**Cd300lg – CMRF35-like molecule 9, Mus musculus [Q1ERP8]**

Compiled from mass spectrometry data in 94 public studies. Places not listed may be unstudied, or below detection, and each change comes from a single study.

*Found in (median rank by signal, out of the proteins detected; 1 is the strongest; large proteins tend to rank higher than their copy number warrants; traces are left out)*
• visceral adipose tissue [no. 940 of 6300 (2 studies, 500 to 1400)]
• subcutaneous adipose tissue [no. 970 of 6200 (2 studies, 670 to 1300)]
• adipose tissue [no. 1100 of 6500 (1 study)]
• gonadal white adipocytes [no. 1300 of 7600 (1 study)]
• urine [no. 640 of 1300 (2 studies, 300 to 980)]
• blood plasma [no. 540 of 920 (2 studies, 510 to 560)]
• brown adipose tissue [no. 1400 of 4600 (9 studies, middle half 1000 to 1700)]
• epididymal white adipose tissue [no. 1600 of 6200 (3 studies, 1400 to 2500)]
• gonadal adipose tissue [no. 1600 of 6400 (1 study)]
• subcutaneous white adipose tissue [no. 1700 of 6100 (3 studies, 1300 to 1800)]
• cardiomyocytes [no. 1700 of 5500 (1 study)]
• left ventricle [no. 1600 of 4900 (4 studies, 1200 to 2000)]
• right ventricle [no. 1800 of 4900 (3 studies, 1300 to 1900)]
• soleus muscle [no. 1800 of 4500 (4 studies, 1200 to 3000)]
• glomerulus [no. 2400 of 6300 (3 studies, 1900 to 3000)]
• heart [no. 2000 of 4400 (22 studies, middle half 1700 to 2300)]
• peritoneal mast cells [no. 2100 of 4700 (1 study)]
• liver endothelial cells [no. 2000 of 4100 (1 study)]
• heart infarct border zone [no. 1800 of 2900 (1 study)]
• kidney glomerulus [no. 3200 of 8800 (1 study)]
• tibialis anterior muscle [no. 1800 of 2800 (1 study)]
• heart left ventricle [no. 2500 of 5000 (3 studies, 2400 to 2600)]
• glomerular endothelial cells [no. 2300 of 4000 (1 study)]
• tendon [no. 2200 of 3600 (1 study)]
• right atrium [no. 2800 of 5500 (2 studies, 2300 to 3200)]
• kidney [no. 3000 of 6300 (4 studies, 2500 to 3700)]
• muscle-tendon junction [no. 2300 of 3400 (1 study)]
• skeletal muscle [no. 3200 of 5600 (4 studies, 1500 to 3900)]
• mammary xenograft tumor (Homo sapiens with Mus musculus) [no. 4100 of 8100 (1 study)]
• glomeruli [no. 4500 of 9700 (1 study)]
• stomach [no. 4200 of 7700 (1 study)]
• lung [no. 4300 of 7900 (5 studies, 3500 to 5100)]
• diaphragm [no. 3800 of 6100 (1 study)]
• liver [no. 3900 of 6400 (23 studies, middle half 3000 to 4400)]
• spleen [no. 4700 of 8500 (2 studies, 4700 to 4800)]
• peritoneal macrophages [no. 4500 of 6800 (1 study)]

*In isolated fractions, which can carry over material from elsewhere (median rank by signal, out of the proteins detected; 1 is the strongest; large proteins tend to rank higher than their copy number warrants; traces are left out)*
• gonadal white adipocytes, culture medium [no. 1100 of 6900 (1 study)]

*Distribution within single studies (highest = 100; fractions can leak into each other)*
• left ventricle 100, right ventricle 92, right atrium 24
• kidney 100, liver 77, brain 21
• subcutaneous white adipose tissue 100, gonadal adipose tissue 75, heart 51, skeletal muscle 25, down to lung 10

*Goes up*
• 12 weeks high-fat diet vs chow diet, in wild type — brown adipose tissue of mice — 1.6x (n=4)
• high-fat diet-induced obesity vs chow-fed control — inguinal white adipose tissue of adult male C57BL/6J mice — 1.7x (n=5)
• 4 weeks vs 1 week of age — kidney of C57BL/6J mice — 4.9x (n=10)
• NPLC0393 vs no NPLC0393, both with CCl4 — liver of male C57BL/6 mice — 1.5x (n=3)
• 4 weeks vs 1 week of age — liver of C57BL/6J mice — 1.7x (n=10)
• p62 T352A knock-in vs p62 wild type, both with hepatocyte Atg7 knockout — cytoplasmic fraction of livers from 3-month-old C57BL/6 mice — 2.8x
• HCC recurrence vs no recurrence — distant normal liver tissue of mice with hepatocellular carcinoma — 2.7x (n=7)
• high-fat diet vs normal chow diet — liver of mice — 1.6x (n=8)
• 4 weeks vs 1 week of age — spleen of C57BL/6J mice — 4.4x (n=10)
• proximal tubule megalin deletion vs Cre-negative control, before cardiac arrest and CPR — 24 h urine collections from adult LRP2(fl/fl);apoE-Cre mice — 3.7x (n=2)

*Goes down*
• methyl beta-cyclodextrin (24 h) vs vehicle — membrane fraction of bone marrow cells from INR leukemic mice cultured ex vivo — 1.7x (n=3)
• 8 weeks high-fat diet vs 8 weeks regular chow — epididymal visceral white adipose tissue of mice — quantified only in chow 8 wk (n=5)
• 4 weeks high-fat diet then 4 weeks chow vs 8 weeks regular chow — epididymal visceral white adipose tissue of mice — quantified only in chow 8 wk (n=5)
• medium from Atg7 knockout adipocytes vs medium from wild type adipocytes, both on high-fat diet — medium conditioned for 24 h by gonadal white adipose tissue adipocytes from high-fat-diet-fed mice — 4.6x (n=4)
• Rbm20-R636Q homozygous (DCM) vs wild type, both given PBS — hearts of mice — 1.3x (n=4)
• CCl4 vs olive oil control — liver of male C57BL/6 mice — 1.3x (n=3)
• hepatocyte Tsc1 knockout with RagA GTP vs wild type — livers of adult female mice after 24 h fasting — 1.8x (n=4)
• hepatocyte-specific Atg7 knockout vs control — cytoplasmic fraction of livers from 3-month-old C57BL/6 mice — 3x
• hepatocyte Atg7 knockout with p62 S351A vs control — cytoplasmic fraction of livers from 3-month-old C57BL/6 mice — 2.6x
• C26 tumour-bearing cachexia vs PBS control, both vehicle-treated — liver of adult male CD2F1 mice — 1.7x (n=4)
• bleomycin-induced fibrosis at day 28 vs healthy day 0 — lung tissue of mice — 3.2x (n=4)
• 24 h 2D culture of primary hepatocytes vs whole liver — primary hepatocytes isolated from liver of adult male C57BL/6NTac mice and 2D-cultured vs liver of adult male C57BL/6NTac mice — quantified only in Liver (n=8)

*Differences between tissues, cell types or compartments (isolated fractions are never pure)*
• kidney vs brain — Mus musculus — 4.7x higher (n=2)
• liver vs brain — Mus musculus — 3.7x higher (n=2)
• mesangial cells vs endothelial cells — Mus musculus — quantified only in endothelial (n=5)
• podocytes vs endothelial cells — Mus musculus — quantified only in endothelial (n=5)
• right atrium vs right ventricle — heart tissue of mice — 3.7x lower (n=3)